YTH domain-containing protein (YTHDF3), Gallus gallus

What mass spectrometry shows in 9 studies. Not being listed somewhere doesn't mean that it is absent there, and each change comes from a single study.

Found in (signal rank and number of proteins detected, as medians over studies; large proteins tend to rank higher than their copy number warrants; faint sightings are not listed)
- embryonic fibroblasts	#540 of 2300 (1 study)
- brain	#1500 of 6300 (1 study)
- bursa of Fabricius (Gallus gallus with Reticuloendotheliosis virus)	#1600 of 5600 (1 study)
- chondrogenic micromass culture	#1700 of 5900 (1 study)
- DT40 cells	#1800 of 5100 (2 studies, 1700 to 2000)
- liver	#2400 of 5300 (1 study)
- midbrain	#3500 of 5800 (1 study)

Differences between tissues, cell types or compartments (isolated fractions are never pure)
- Gallus gallus embryo cells; migrasomes (collagen) vs cell body: 1.6x lower (n=3)
- Gallus gallus embryo cells; migrasomes (trypsin) vs cell body: 1.9x lower (n=2)